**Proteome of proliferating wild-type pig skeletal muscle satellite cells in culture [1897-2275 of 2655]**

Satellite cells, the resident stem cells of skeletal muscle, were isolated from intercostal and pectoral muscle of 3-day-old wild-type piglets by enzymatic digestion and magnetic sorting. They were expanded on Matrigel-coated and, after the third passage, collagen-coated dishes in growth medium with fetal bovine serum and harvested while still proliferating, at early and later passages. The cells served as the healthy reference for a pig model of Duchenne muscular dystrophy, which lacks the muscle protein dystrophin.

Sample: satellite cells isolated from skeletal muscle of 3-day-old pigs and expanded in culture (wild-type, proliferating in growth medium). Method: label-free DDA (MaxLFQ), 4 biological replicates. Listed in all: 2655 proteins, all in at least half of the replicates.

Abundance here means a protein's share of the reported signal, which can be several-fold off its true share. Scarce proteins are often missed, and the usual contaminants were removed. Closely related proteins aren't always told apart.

ribulose-phosphate 3-epimerase isoform X3 (XP_003133677.1): 55 ppm; RRP15-like protein isoform X1 (XP_005653817.1): 55 ppm, seen in 3 of 4; protein farnesyltransferase/geranylgeranyltransferase type-1 subunit alpha (XP_020933197.1): 55 ppm; beta-2-syntrophin (XP_020949533.1): 55 ppm; nucleolar complex protein 4 homolog (XP_001928651.1): 55 ppm; cartilage-associated protein (XP_020927216.1): 55 ppm; probable arginine--tRNA ligase, mitochondrial isoform X4 (XP_020945526.1): 55 ppm, seen in 3 of 4; NADH dehydrogenase [ubiquinone] 1 alpha subcomplex subunit 2 (XP_003124094.3): 55 ppm, seen in 3 of 4; BTB/POZ domain-containing protein KCTD12 (XP_020921390.1): 55 ppm; dnaJ homolog subfamily B member 1 (NP_001231359.1): 55 ppm; Perilipin-3 (PLIN3): 55 ppm; ragulator complex protein LAMTOR3 isoform X1 (XP_020957385.1): 55 ppm; methionine aminopeptidase 2 isoform X1 (XP_003126759.3): 55 ppm; probable ATP-dependent RNA helicase DDX46 isoform X1 (XP_005655064.1): 55 ppm; Cytochrome c oxidase subunit 2 (MT-CO2): 55 ppm, seen in 2 of 4; coiled-coil domain-containing protein 47 (XP_020922431.1): 55 ppm; C-type mannose receptor 2 (XP_020923800.1): 54 ppm; BRCA2 and CDKN1A-interacting protein (XP_001926118.2): 54 ppm; CD276 antigen (XP_020954735.1): 54 ppm; trafficking protein particle complex subunit 3 (XP_005665276.1): 54 ppm; nucleolar GTP-binding protein 1 (XP_003357838.1): 54 ppm; transcription elongation factor SPT5 (XP_005655879.2): 54 ppm; glycerol-3-phosphate phosphatase (XP_003481157.2): 54 ppm; N-acetylglucosamine-6-sulfatase (XP_020947606.1): 54 ppm; procollagen-lysine,2-oxoglutarate 5-dioxygenase 2 isoform X1 (XP_020925245.1): 54 ppm; proline-, glutamic acid- and leucine-rich protein 1 (XP_020923449.1): 54 ppm; V-type proton ATPase subunit C 1 isoform X1 (XP_020944221.1): 54 ppm; gamma-soluble NSF attachment protein (XP_020951710.1): 54 ppm; U6 snRNA-associated Sm-like protein LSm2 (NP_001116608.1): 54 ppm.
MICOS complex subunit MIC27 isoform X1 (XP_001926000.1): 54 ppm; 2-deoxynucleoside 5-phosphate N-hydrolase 1 isoform X2 (XP_001929323.1): 54 ppm; nuclear pore complex protein Nup214 isoform X2 (XP_005660587.1): 54 ppm; huntingtin-interacting protein 1 (XP_020941973.1): 54 ppm, seen in 3 of 4; transducin beta-like protein 2 (XP_020941979.1): 54 ppm; serine/threonine-protein kinase 24 isoform X2 (XP_013836086.1): 54 ppm; uridine-cytidine kinase-like 1 isoform X13 (XP_020933295.1): 54 ppm; 28S ribosomal protein S29, mitochondrial isoform X6 (XP_020945375.1): 54 ppm; nardilysin isoform X1 (XP_003128026.3): 54 ppm; TBC1 domain family member 15 isoform X2 (XP_001925371.1): 54 ppm; stromal cell-derived factor 2 (XP_003358231.1): 53 ppm; lysophospholipase-like protein 1 isoform X2 (XP_020919961.1): 53 ppm; perilipin-2 isoform X1 (XP_005660131.1): 53 ppm; protein RRP5 homolog (XP_020929142.1): 53 ppm; isopentenyl-diphosphate Delta-isomerase 1 isoform X2 (XP_005668301.1): 53 ppm; nuclear cap-binding protein subunit 1 (XP_020921959.1): 53 ppm; synapse-associated protein 1 isoform 1 (NP_001231036.1): 53 ppm; GDP-L-fucose synthase isoform X1 (XP_020946189.1): 53 ppm; tether containing UBX domain for GLUT4 isoform X2 (XP_020922036.1): 53 ppm; dehydrogenase/reductase SDR family member 11 (NP_001231461.1): 53 ppm; thiamin pyrophosphokinase 1 isoform X8 (XP_013835330.1): 53 ppm; carnitine O-palmitoyltransferase 1, liver isoform (NP_001123277.1): 53 ppm; myelin expression factor 2 isoform X1 (XP_005654506.1): 53 ppm; inorganic pyrophosphatase 2, mitochondrial isoform X3 (XP_020957374.1): 53 ppm; absent in melanoma 1 protein isoform X3 (XP_003121377.4): 53 ppm; double-strand-break repair protein rad21 homolog (XP_005662946.1): 53 ppm; Translocator protein (TSPO): 53 ppm; glutaredoxin-related protein 5, mitochondrial (XP_001929028.1): 52 ppm; ubiquitin carboxyl-terminal hydrolase 15 isoform X2 (XP_003126389.3): 52 ppm.
mini-chromosome maintenance complex-binding protein isoform X1 (XP_005671557.1): 52 ppm; ATP-dependent RNA helicase DDX50 isoform X2 (XP_003133100.1): 52 ppm; epidermal growth factor receptor substrate 15 isoform X1 (XP_005665495.1): 52 ppm; adenosine 3-phospho 5-phosphosulfate transporter 1 (XP_003128464.1): 52 ppm; prolyl 3-hydroxylase 3 isoform X1 (XP_001925793.3): 52 ppm; methionine adenosyltransferase 2 subunit beta isoform X1 (XP_020932184.1): 52 ppm; coatomer subunit gamma-2 (NP_001233167.1): 52 ppm; ADP-ribosylation factor 2 isoform X1 (XP_020921704.1): 52 ppm, seen in 2 of 4; protein diaphanous homolog 1 (NP_001245364.1): 52 ppm; centromere/kinetochore protein zw10 homolog (XP_020918499.1): 52 ppm; ubiquitin fusion degradation protein 1 homolog isoform X1 (XP_020929784.1): 52 ppm; GDP-fucose protein O-fucosyltransferase 1 isoform X1 (XP_020932964.1): 52 ppm; alpha-mannosidase 2 (XP_003123871.4): 52 ppm; ATPase family AAA domain-containing protein 3 (XP_003127552.3): 52 ppm; NADPH--cytochrome P450 reductase (POR): 52 ppm; vacuolar protein sorting-associated protein VTA1 homolog isoform X1 (XP_020942934.1): 52 ppm; nuclear pore complex protein Nup98-Nup96 (XP_020918086.1): 52 ppm; prefoldin subunit 4 (NP_001116632.1): 52 ppm; intercellular adhesion molecule 1 precursor (NP_998981.1): 52 ppm, seen in 3 of 4; glutathione S-transferase Mu 1-like isoform X2 (XP_020945718.1): 52 ppm; mannose-P-dolichol utilization defect 1 protein (NP_001038084.1): 52 ppm, seen in 3 of 4; splicing factor 3A subunit 2 (XP_020939853.1): 52 ppm, seen in 3 of 4; probable ATP-dependent RNA helicase DDX23 (XP_020947246.1): 51 ppm; dnaJ homolog subfamily C member 7 (XP_003131457.2): 51 ppm; HBS1-like protein isoform X2 (XP_020943259.1): 51 ppm; nucleolar transcription factor 1 isoform X3 (XP_020922537.1): 51 ppm; Mothers against decapentaplegic homolog 3 (SMAD3): 51 ppm; Procathepsin L (CTSL): 51 ppm; protein disulfide-isomerase A5 (XP_003132681.3): 51 ppm.
NADH dehydrogenase [ubiquinone] 1 alpha subcomplex subunit 12 (XP_003126763.1): 51 ppm, seen in 3 of 4; E3 ubiquitin-protein ligase HECTD1 isoform X9 (XP_020955543.1): 51 ppm; kinetochore-associated protein 1 isoform X3 (XP_020929743.1): 51 ppm; Phospholipid hydroperoxide glutathione peroxidase (GPX4): 51 ppm; CD70 antigen (CD70): 51 ppm; mitogen-activated protein kinase 14 isoform X1 (XP_001929525.3): 51 ppm; N-acetylglucosamine-6-phosphate deacetylase isoform X3 (XP_013843303.1): 51 ppm; galectin-3-binding protein (XP_020922175.1): 51 ppm; saccharopine dehydrogenase-like oxidoreductase (NP_001231318.1): 51 ppm, seen in 3 of 4; pescadillo homolog (NP_001231361.1): 51 ppm; ran-binding protein 3 isoform X12 (XP_020939675.1): 51 ppm; pre-rRNA processing protein FTSJ3 (XP_013836304.2): 51 ppm; ubiquitin-conjugating enzyme E2 R2 (XP_020920359.1): 50 ppm, seen in 3 of 4; mRNA export factor (RAE1): 50 ppm; mannose-1-phosphate guanyltransferase alpha (NP_001231587.1): 50 ppm; palmitoyl-protein thioesterase 1 (XP_003127871.2): 50 ppm; mps one binder kinase activator-like 3 (NP_001027551.1): 50 ppm; lymphocyte-specific protein 1 isoform X4 (XP_020938263.1): 50 ppm, seen in 3 of 4; UPF0600 protein C5orf51 homolog (XP_003133963.1): 50 ppm; transcriptional repressor p66-beta isoform X2 (XP_020945463.1): 50 ppm; latent-transforming growth factor beta-binding protein 2 isoform X5 (XP_020955179.1): 50 ppm; Aquaporin-1 (AQP1): 50 ppm, seen in 3 of 4; dnaJ homolog subfamily C member 3 precursor (NP_001177113.1): 50 ppm, seen in 3 of 4; FAS-associated death domain protein (NP_001026967.1): 50 ppm; cullin-2 (XP_020920642.1): 50 ppm; pleiotropic regulator 1 (NP_001231860.1): 50 ppm; importin-4 (XP_013833641.1): 50 ppm; Ras-related protein Rab-5A (RAB5A): 50 ppm; NHL repeat-containing protein 2 (NP_001230490.1): 50 ppm.
serine/threonine-protein phosphatase 4 regulatory subunit 1 isoform X4 (XP_020951721.1): 50 ppm; gem-associated protein 5 isoform X4 (XP_013840353.1): 50 ppm; lysosomal alpha-mannosidase isoform X2 (XP_003123362.2): 50 ppm; 1-phosphatidylinositol 4,5-bisphosphate phosphodiesterase delta-1 (NP_001230518.1): 50 ppm; probable tRNA N6-adenosine threonylcarbamoyltransferase isoform X1 (XP_001929285.1): 50 ppm, seen in 3 of 4; transmembrane emp24 domain-containing protein 3 precursor (NP_001191292.1): 50 ppm, seen in 3 of 4; calcium-binding protein 39 (XP_020931393.1): 50 ppm; dnaJ homolog subfamily C member 13 isoform X2 (XP_003132466.2): 50 ppm; calcineurin B homologous protein 1 (XP_013848623.1): 50 ppm; transmembrane protein 214 isoform X2 (XP_005662734.1): 50 ppm; integrin alpha-V isoform X3 (XP_020930347.1): 50 ppm; leucine zipper transcription factor-like protein 1 isoform X2 (XP_001926855.2): 50 ppm; U4/U6 small nuclear ribonucleoprotein Prp4 isoform X1 (XP_003353667.2): 50 ppm, seen in 3 of 4; GDH/6PGL endoplasmic bifunctional protein isoform X3 (XP_020950947.1): 50 ppm; guanine nucleotide-binding protein G(i) subunit alpha-1 (XP_020919153.1): 50 ppm; GTP:AMP phosphotransferase AK3, mitochondrial isoform X1 (XP_001924714.2): 50 ppm; polyadenylate-binding protein-interacting protein 1 isoform X3 (XP_005657674.1): 50 ppm; pyrroline-5-carboxylate reductase 2 isoform X1 (XP_003130590.1): 50 ppm, seen in 3 of 4; UPF0696 protein C11orf68 homolog isoform X2 (XP_005660734.1): 49 ppm, seen in 3 of 4; RNA 3-terminal phosphate cyclase (NP_001230399.1): 49 ppm; PRKC apoptosis WT1 regulator protein (XP_020948471.1): 49 ppm, seen in 2 of 4; RWD domain-containing protein 1 isoform X1 (XP_001928555.1): 49 ppm; peroxiredoxin-5, mitochondrial (NP_999309.1): 49 ppm; prostaglandin G/H synthase 1 (XP_001926164.2): 49 ppm; dnaJ homolog subfamily B member 11 isoform X1 (XP_005652418.1): 49 ppm; notchless protein homolog 1 isoform X1 (XP_003358201.1): 49 ppm; tyrosine-protein phosphatase non-receptor type 13 (XP_013834505.2): 49 ppm, seen in 2 of 4; tyrosine-protein phosphatase non-receptor type 11 isoform X2 (XP_013845816.1): 49 ppm; anthrax toxin receptor 2 (XP_003129419.3): 49 ppm, seen in 3 of 4.
serine/threonine-protein phosphatase 2A 65 kDa regulatory subunit A beta isoform isoform X3 (XP_003357333.1): 49 ppm; ras-related protein Ral-A isoform X1 (XP_020934877.1): 49 ppm, seen in 2 of 4; cytoplasmic aconitate hydratase (XP_003357777.1): 49 ppm; tyrosine-protein kinase receptor UFO precursor (NP_001121930.1): 49 ppm, seen in 3 of 4; nucleoporin Nup37 (XP_020948320.1): 49 ppm; squamous cell carcinoma antigen recognized by T-cells 3 isoform X2 (XP_001926720.4): 49 ppm; aflatoxin B1 aldehyde reductase member 2 (NP_001230751.1): 49 ppm; mitochondrial dicarboxylate carrier (XP_020922127.1): 49 ppm; equilibrative nucleoside transporter 1 isoform X1 (XP_020954448.1): 49 ppm; nuclear factor NF-kappa-B p105 subunit (NP_001041697.1): 49 ppm, seen in 3 of 4; SNW domain-containing protein 1 (XP_020955214.1): 49 ppm; SH3 and PX domain-containing protein 2B (XP_020932748.1): 49 ppm; MAP7 domain-containing protein 1 isoform X6 (XP_013854609.1): 49 ppm; U2 snRNP-associated SURP motif-containing protein isoform X5 (XP_020925241.1): 48 ppm, seen in 3 of 4; calcium homeostasis endoplasmic reticulum protein isoform X2 (XP_020939241.1): 48 ppm; guanylate kinase isoform X3 (XP_020939002.1): 48 ppm; NADH dehydrogenase [ubiquinone] 1 alpha subcomplex subunit 13 (NP_001231575.1): 48 ppm; chromatin target of PRMT1 protein isoform X5 (XP_020944195.1): 48 ppm, seen in 3 of 4; immunity-related GTPase family Q protein (XP_005655982.2): 48 ppm; dynein heavy chain 1, axonemal isoform X2 (XP_020924546.1): 48 ppm, seen in 2 of 4; elongation factor Ts, mitochondrial (XP_020947557.1): 48 ppm; Calcium load-activated calcium channel (TMCO1): 48 ppm, seen in 3 of 4; peptidyl-prolyl cis-trans isomerase C (XP_003129089.2): 48 ppm; guanine nucleotide-binding protein-like 1 (NP_001121950.1): 48 ppm; exportin-7 isoform X3 (XP_020929231.1): 48 ppm; dynactin subunit 4 (NP_001231236.1): 48 ppm; oxysterol-binding protein 1 (XP_020938654.1): 48 ppm; tapasin (XP_005665941.1): 48 ppm; ADP-ribosylation factor-like protein 2 isoform X2 (XP_003122597.4): 48 ppm.
disks large-associated protein 5 isoform X1 (XP_003121868.1): 48 ppm; N-acetylgalactosamine kinase isoform X1 (XP_001925589.5): 48 ppm, seen in 3 of 4; collagen alpha-1(IV) chain (XP_020921569.1): 48 ppm, seen in 3 of 4; microtubule-actin cross-linking factor 1 (XP_020951642.1): 48 ppm; ADP-ribosylation factor 5 (NP_001138693.1): 48 ppm, seen in 2 of 4; gephyrin isoform X20 (XP_020953682.1): 48 ppm, seen in 3 of 4; phosphoribosyl pyrophosphate synthase-associated protein 1 isoform X1 (XP_003131222.1): 48 ppm; ras-related protein Ral-B (XP_020930416.1): 47 ppm, seen in 3 of 4; serine/threonine-protein phosphatase 6 catalytic subunit (NP_001231333.1): 47 ppm; ribosome production factor 2 homolog isoform X3 (XP_020946888.1): 47 ppm; FAS-associated factor 2 isoform X1 (XP_003123708.1): 47 ppm; DDB1- and CUL4-associated factor 8 isoform X1 (XP_020944209.1): 47 ppm, seen in 3 of 4; bifunctional lysine-specific demethylase and histidyl-hydroxylase NO66 isoform X2 (XP_020955151.1): 47 ppm; inosine-5-monophosphate dehydrogenase 1 isoform X2 (XP_020934369.1): 47 ppm; C-terminal-binding protein 2 isoform X1 (XP_020929291.1): 47 ppm; EH domain-binding protein 1-like protein 1 isoform X3 (XP_020938496.1): 47 ppm; D-tyrosyl-tRNA(Tyr) deacylase 1 (XP_003134325.3): 47 ppm; clustered mitochondria protein homolog isoform X4 (XP_020923285.1): 47 ppm; 28S ribosomal protein S17, mitochondrial (XP_005662080.1): 47 ppm; protein MON2 homolog isoform X11 (XP_020947594.1): 47 ppm; sorting nexin-9 isoform X2 (XP_003353219.1): 47 ppm; ribosome biogenesis protein BRX1 homolog (NP_001231753.1): 47 ppm; protein NipSnap homolog 3A (XP_020922671.1): 47 ppm; sulfhydryl oxidase 2 isoform X1 (XP_020936706.1): 47 ppm, seen in 3 of 4; FK506-binding protein 15 (XP_020923286.1): 47 ppm, seen in 3 of 4; mapk-regulated corepressor-interacting protein 1 isoform X2 (XP_020922126.1): 47 ppm, seen in 3 of 4; ferritin heavy chain isoform X1 (XP_005660860.1): 47 ppm; dynein light chain Tctex-type 3 (XP_003135056.1): 47 ppm; syntenin-1 isoform X4 (XP_020944147.1): 47 ppm.
WASH complex subunit 2A (XP_003133159.2): 46 ppm; ras-related protein Rab-12 (XP_020951726.1): 46 ppm; serine/threonine-protein kinase RIO1 (NP_001230616.1): 46 ppm; high mobility group protein B3 isoform X2 (XP_020935781.1): 46 ppm, seen in 2 of 4; c-src tyrosine kinase (NP_001177102.1): 46 ppm; Acylamino-acid-releasing enzyme (APEH): 46 ppm; chloride channel CLIC-like protein 1 isoform X6 (XP_020945764.1): 46 ppm, seen in 3 of 4; Pachytene checkpoint protein 2 homolog (TRIP13): 46 ppm; signal transducer and activator of transcription 6 isoform X2 (XP_020946587.1): 46 ppm; cysteine and glycine-rich protein 2 isoform X2 (XP_020948473.1): 46 ppm; polymerase delta-interacting protein 2 (XP_003358222.2): 46 ppm; PDZ and LIM domain protein 2 (XP_005670470.1): 46 ppm; replication factor C subunit 5 (XP_005670732.1): 46 ppm; DNA-directed RNA polymerases I, II, and III subunit RPABC1 (XP_003354010.1): 46 ppm, seen in 2 of 4; tyrosine-protein kinase Yes (XP_020951813.1): 46 ppm; histidine triad nucleotide-binding protein 2, mitochondrial isoform X2 (XP_005660263.1): 46 ppm, seen in 3 of 4; NADH dehydrogenase [ubiquinone] iron-sulfur protein 5 (NP_001231917.1): 46 ppm; laminin subunit gamma-1 precursor (NP_001258644.1): 46 ppm; PX domain-containing protein kinase-like protein isoform X1 (XP_003132324.1): 46 ppm; nucleoporin p54 isoform X2 (XP_003129166.3): 45 ppm; protein PRRC1 (XP_020940365.1): 45 ppm; NADH dehydrogenase [ubiquinone] 1 beta subcomplex subunit 4 (XP_003361930.1): 45 ppm; acid ceramidase (XP_003134235.3): 45 ppm; ethylmalonyl-CoA decarboxylase isoform X1 (XP_020944217.1): 45 ppm; Guanine nucleotide-binding protein subunit alpha-11 (GNA11): 45 ppm; intersectin-1 (XP_020926605.1): 45 ppm, seen in 3 of 4; E3 ubiquitin-protein ligase KCMF1 (XP_020942962.1): 45 ppm; protein lin-7 homolog C (XP_003122952.1): 45 ppm; protein FAM114A2 (XP_013840358.2): 45 ppm.
RNA polymerase II-associated protein 3 isoform X6 (XP_020948252.1): 45 ppm, seen in 3 of 4; signal recognition particle 9 kDa protein (XP_003130588.1): 45 ppm; isoamyl acetate-hydrolyzing esterase 1 homolog isoform X1 (XP_003481337.1): 45 ppm, seen in 3 of 4; casein kinase II subunit alpha isoform X2 (XP_020949609.1): 45 ppm, seen in 3 of 4; vacuolar protein sorting-associated protein 26B (NP_001131106.1): 45 ppm, seen in 3 of 4; dipeptidyl peptidase 1 isoform X1 (XP_003129789.1): 45 ppm; RILP-like protein 1 isoform X4 (XP_013838239.1): 45 ppm; polymerase delta-interacting protein 3 isoform X1 (XP_020947085.1): 45 ppm; elongation factor G, mitochondrial isoform X2 (XP_013837621.1): 45 ppm; cleavage stimulation factor subunit 2 isoform X1 (XP_003360436.1): 45 ppm; protein sel-1 homolog 1 isoform X2 (XP_020955244.1): 45 ppm; surfeit locus protein 6 (XP_020926762.1): 45 ppm, seen in 3 of 4; protoporphyrinogen oxidase isoform X1 (XP_020945187.1): 45 ppm; endoplasmic reticulum metallopeptidase 1 isoform X1 (XP_001924252.1): 44 ppm, seen in 3 of 4; sorting nexin-5 isoform X1 (XP_020933989.1): 44 ppm; cleavage and polyadenylation specificity factor subunit 2 (XP_020955286.1): 44 ppm; WD repeat-containing protein 44 isoform X1 (XP_020936079.1): 44 ppm; condensin complex subunit 1 isoform X1 (XP_020948088.1): 44 ppm; transcription activator BRG1 isoform X21 (XP_020939509.1): 44 ppm; periodic tryptophan protein 1 homolog (XP_003126124.4): 44 ppm; probable rRNA-processing protein EBP2 (XP_003128129.1): 44 ppm; leucine-rich repeat flightless-interacting protein 1 isoform X40 (XP_020931163.1): 44 ppm, seen in 3 of 4; Plasminogen activator inhibitor 1 (SERPINE1): 44 ppm; protein TSSC1 isoform X3 (XP_020941388.1): 44 ppm, seen in 3 of 4; protein FAM65A isoform X5 (XP_020949720.1): 44 ppm; glyoxylate reductase/hydroxypyruvate reductase (XP_020921780.1): 44 ppm; DNA (cytosine-5)-methyltransferase 1 isoform X3 (XP_020937688.1): 44 ppm; nuclear cap-binding protein subunit 2 (XP_003358812.2): 44 ppm; nucleolar GTP-binding protein 2 isoform X1 (XP_020951626.1): 44 ppm, seen in 3 of 4.
serum paraoxonase/arylesterase 2 isoform X1 (XP_013835161.1): 44 ppm; protein lunapark isoform X4 (XP_020930264.1): 44 ppm, seen in 3 of 4; cleavage and polyadenylation specificity factor subunit 3 isoform X1 (XP_003354974.1): 44 ppm; active breakpoint cluster region-related protein isoform X5 (XP_020921784.1): 43 ppm; epithelial membrane protein 3 isoform X1 (XP_020949034.1): 43 ppm; exocyst complex component 2 isoform X4 (XP_020955757.1): 43 ppm; nucleolar protein 6 (XP_003130726.1): 43 ppm; translocating chain-associated membrane protein 1 isoform X2 (XP_013843519.1): 43 ppm; mRNA-decapping enzyme 1A (NP_001231287.1): 43 ppm; ephexin-1 isoform X2 (XP_020930564.1): 43 ppm; UBX domain-containing protein 4 isoform X1 (XP_005654217.2): 43 ppm; mRNA turnover protein 4 homolog (NP_001230644.1): 43 ppm; serine/arginine-rich splicing factor 11 (NP_001038052.1): 43 ppm; septin-5 isoform X2 (XP_001929663.1): 43 ppm; exocyst complex component 7 isoform X4 (XP_003358009.3): 43 ppm; U3 small nucleolar RNA-interacting protein 2 (XP_003358503.1): 43 ppm; heat shock 70 kDa protein 14 isoform X1 (XP_013835688.2): 43 ppm; cytochrome c oxidase subunit VIa polypeptide 1 (NP_001177150.1): 43 ppm; putative phospholipase B-like 2 isoform X1 (XP_020928112.1): 43 ppm; triokinase/FMN cyclase (XP_020938600.1): 43 ppm; charged multivesicular body protein 5 (NP_001231673.1): 43 ppm, seen in 3 of 4; E3 ubiquitin-protein ligase ARIH1 isoform X1 (XP_020954760.1): 42 ppm; mitochondrial inner membrane protein OXA1L, partial (XP_013833683.1): 42 ppm; DNA mismatch repair protein Msh2 (NP_001182286.1): 42 ppm; thymidine kinase, cytosolic (XP_020922212.1): 42 ppm; Golgi-specific brefeldin A-resistance guanine nucleotide exchange factor 1 (XP_003483597.2): 42 ppm; V-type proton ATPase subunit E 1 (XP_003126641.3): 42 ppm; coiled-coil domain-containing protein 22 (XP_003135131.2): 42 ppm; protein BUD31 homolog (XP_003124360.1): 42 ppm.
protein tyrosine phosphatase type IVA 2 isoform X1 (XP_020949049.1): 42 ppm, seen in 3 of 4; 39S ribosomal protein L19, mitochondrial (XP_003354803.2): 42 ppm; UPF0160 protein MYG1, mitochondrial (XP_013841780.1): 42 ppm; replication factor C subunit 2 isoform X2 (XP_020941997.1): 42 ppm; ribosome biogenesis regulatory protein homolog (XP_003125652.1): 42 ppm; SWI/SNF complex subunit SMARCC1 (XP_020924390.1): 42 ppm; double-stranded RNA-binding protein Staufen homolog 1 isoform X11 (XP_020933175.1): 42 ppm, seen in 3 of 4; 2,5-phosphodiesterase 12 (XP_001926497.2): 42 ppm, seen in 3 of 4; CGG triplet repeat-binding protein 1 (XP_020926411.1): 42 ppm, seen in 3 of 4; ras-related protein Rab-2B isoform X1 (XP_013833699.1): 42 ppm, seen in 3 of 4; putative RNA-binding protein 15 (XP_005663634.1): 42 ppm, seen in 2 of 4; 3-ketoacyl-CoA thiolase, peroxisomal isoform X1 (XP_003132151.1): 42 ppm; selenoprotein O (NP_001188360.1): 42 ppm; UDP-N-acetylglucosamine--peptide N-acetylglucosaminyltransferase 110 kDa subunit (OGT): 41 ppm; neurofibromin (XP_020923119.1): 41 ppm; selenide, water dikinase 1 (XP_020920520.1): 41 ppm; peflin isoform X2 (XP_003127816.2): 41 ppm; dr1-associated corepressor isoform X1 (XP_013849532.1): 41 ppm; ras and Rab interactor 1 (XP_003122546.2): 41 ppm; acetolactate synthase-like protein isoform X2 (XP_005652964.1): 41 ppm; target of Myb protein 1 isoform X3 (XP_020937147.1): 41 ppm; mitogen-activated protein kinase 9 isoform X3 (XP_005661501.1): 41 ppm; ubiquitin-related modifier 1 (NP_001230416.1): 41 ppm; tRNA (guanine-N(7)-)-methyltransferase non-catalytic subunit WDR4 isoform X1 (XP_003359028.1): 41 ppm; replication factor C subunit 4 isoform X1 (XP_020925677.1): 41 ppm; epidermal growth factor receptor precursor (NP_999172.1): 41 ppm, seen in 3 of 4; helicase SKI2W (NP_001095287.1): 40 ppm; elongator complex protein 1 (XP_001924429.4): 40 ppm; thymocyte nuclear protein 1 isoform X2 (XP_020918834.1): 40 ppm.
nicastrin isoform X2 (XP_013852326.1): 40 ppm; WASH complex subunit 5 isoform X2 (XP_020944591.1): 40 ppm; heat shock factor-binding protein 1 (NP_001090954.1): 40 ppm; spermine synthase (XP_020935312.1): 40 ppm; Adenylate kinase isoenzyme 1 (AK1): 40 ppm; nucleolar protein 16 (XP_013850339.2): 40 ppm; collagen alpha-2(V) chain isoform X1 (XP_020930354.1): 40 ppm; queuine tRNA-ribosyltransferase catalytic subunit 1 (XP_003123257.3): 40 ppm; ATP-dependent RNA helicase DDX3X isoform X2 (XP_013846519.1): 40 ppm, seen in 3 of 4; biglycan isoform X2 (XP_003135523.1): 39 ppm; SHC-transforming protein 1 isoform X4 (XP_020945403.1): 39 ppm, seen in 3 of 4; talin-2 isoform X6 (XP_020949999.1): 39 ppm; thyroid receptor-interacting protein 6 (XP_003354526.1): 39 ppm; elongator complex protein 2 (XP_003356461.1): 39 ppm; la-related protein 4 isoform X3 (XP_003355433.1): 39 ppm; isoleucine--tRNA ligase, mitochondrial (XP_005656840.2): 39 ppm, seen in 3 of 4; periodic tryptophan protein 2 homolog isoform X2 (XP_020926739.1): 39 ppm; adaptin ear-binding coat-associated protein 2 isoform X1 (XP_020951078.1): 39 ppm; ester hydrolase C11orf54 homolog isoform X1 (XP_020957682.1): 39 ppm; long-chain-fatty-acid--CoA ligase 1 isoform X1 (XP_020930365.1): 39 ppm; protein C10 (NP_001230374.1): 39 ppm; ATP-dependent DNA helicase Q1 (NP_001240636.1): 39 ppm, seen in 3 of 4; MAP kinase-activated protein kinase 2 (XP_003130510.4): 39 ppm; transcription and mRNA export factor ENY2 isoform 1 (NP_001230382.1): 39 ppm; dnaJ homolog subfamily A member 3, mitochondrial isoform X2 (XP_003354674.1): 39 ppm, seen in 3 of 4; influenza virus NS1A-binding protein isoform X1 (XP_020957643.1): 39 ppm; 39S ribosomal protein L49, mitochondrial isoform X1 (XP_020934607.1): 39 ppm; uridine-cytidine kinase 2 (XP_020945145.1): 39 ppm; LEM domain-containing protein 2 (XP_005665949.1): 39 ppm, seen in 3 of 4.
ADP-dependent glucokinase isoform X2 (XP_020954759.1): 39 ppm; serine/threonine-protein phosphatase 5 (XP_003127282.4): 39 ppm; ADP-ribose pyrophosphatase, mitochondrial isoform X2 (XP_005667074.1): 39 ppm; nuclear pore complex protein Nup133 isoform X1 (XP_001928199.1): 39 ppm; damage-control phosphatase ARMT1 (NP_001230566.1): 39 ppm; thioredoxin-related transmembrane protein 4 precursor (NP_001230336.1): 39 ppm; rab11 family-interacting protein 5 isoform X3 (XP_005662524.2): 39 ppm; exocyst complex component 1 isoform X10 (XP_005666764.1): 38 ppm, seen in 3 of 4; tenascin isoform X1 (XP_020938755.1): 38 ppm; developmentally-regulated GTP-binding protein 2 (XP_020923657.1): 38 ppm; 5-AMP-activated protein kinase catalytic subunit alpha-1 (NP_001161105.1): 38 ppm, seen in 2 of 4; ATP-dependent RNA helicase DDX54 (XP_020928919.1): 38 ppm, seen in 3 of 4; Integral membrane protein 2B (ITM2B): 38 ppm, seen in 3 of 4; opioid growth factor receptor (XP_020933887.1): 38 ppm; WD repeat-containing protein 18 isoform X1 (XP_005661424.2): 38 ppm; programmed cell death protein 4 (XP_020928876.1): 38 ppm, seen in 3 of 4; aladin (XP_003355451.1): 38 ppm; dehydrogenase/reductase SDR family member 7 (NP_001231089.1): 38 ppm; lethal(2) giant larvae protein homolog 1 (XP_020923644.1): 38 ppm; toll-interacting protein (NP_001302729.1): 38 ppm; catenin beta-1 isoform X1 (XP_020924225.1): 38 ppm; inositol 1,4,5-trisphosphate receptor type 3 isoform X2 (XP_013833248.1): 38 ppm; NADH dehydrogenase [ubiquinone] flavoprotein 2, mitochondrial (NP_001090944.2): 38 ppm; dnaJ homolog subfamily C member 5 isoform X1 (XP_020933269.1): 38 ppm, seen in 2 of 4; ATP-dependent 6-phosphofructokinase, muscle type (PFKM): 37 ppm; craniofacial development protein 1 (XP_020949434.1): 37 ppm; tripeptidyl-peptidase 1 isoform X2 (XP_013844908.1): 37 ppm; exosome component 10 (XP_013854430.2): 37 ppm, seen in 2 of 4; mitochondrial import inner membrane translocase subunit Tim8 B (XP_003129897.3): 37 ppm.
peroxisomal carnitine O-octanoyltransferase (NP_001230146.1): 37 ppm, seen in 3 of 4; short coiled-coil protein (XP_003357065.1): 37 ppm, seen in 2 of 4.